== SAOUHSC_00788 – Gluconeogenesis factor in Staphylococcus aureus ==

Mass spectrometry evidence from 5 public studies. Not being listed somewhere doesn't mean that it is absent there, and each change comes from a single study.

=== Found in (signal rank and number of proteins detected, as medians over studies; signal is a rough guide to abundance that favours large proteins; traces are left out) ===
cultured cells: #990 of 1500 (4 studies, 600 to 1100)

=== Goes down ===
ciprofloxacin-resistant Staphylococcus aureus (strain NCTC 8325 background) vs ciprofloxacin-sensitive Staphylococcus aureus (strain NCTC 8325 background); ciprofloxacin-resistant vs ciprofloxacin-sensitive strain, both in TSB medium: 1.5-fold (n=3)
Staphylococcus aureus USA300 JE2 strains grown in Mueller-Hinton broth; monensin-resistant mutant 2 vs susceptible parent strain: 1.4-fold (n=2)
Staphylococcus aureus USA300 JE2 strains grown in Mueller-Hinton broth; monensin-resistant mutant 4 vs susceptible parent strain: 1.7-fold (n=2)